CELE_T19B4.5 (Uncharacterized protein) in Caenorhabditis elegans [P91453]

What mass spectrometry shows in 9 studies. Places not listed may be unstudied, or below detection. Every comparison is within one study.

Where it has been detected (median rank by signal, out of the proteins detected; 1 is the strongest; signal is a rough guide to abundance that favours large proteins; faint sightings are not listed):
whole animal: #2700 of 6000 (1 study)
young adult: #2600 of 5200 (2 studies, 2200 to 2900)
whole organism: #2600 of 4900 (2 studies)

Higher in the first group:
added Hsp16.2 vs no added chaperone — insoluble fraction of lysate from non-synchronized hsp-17 deletion Caenorhabditis elegans heated at 37 °C — 3.4× (n=4)
day 5 vs day 1 of adulthood, wild type — whole adult C. elegans worms — 1.8× (n=4)

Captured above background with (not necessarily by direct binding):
DAF-16::TurboID pull-down in daf-2(e1370) vs control line pull-down — streptavidin pull-downs of biotinylated proteins from whole Caenorhabditis elegans animals — quantified only in DAF-16 daf-2 (n=3)
Sip1 pull-down vs pre-immune serum control, at 20 °C — antiserum co-immunoprecipitations from lysate of mixed-stage Caenorhabditis elegans worms — quantified only in Sip1 20 °C (n=3)

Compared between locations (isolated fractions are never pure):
gonad vs intestine, tissue pooled from five worms — Caenorhabditis elegans — 5.1× higher (n=4)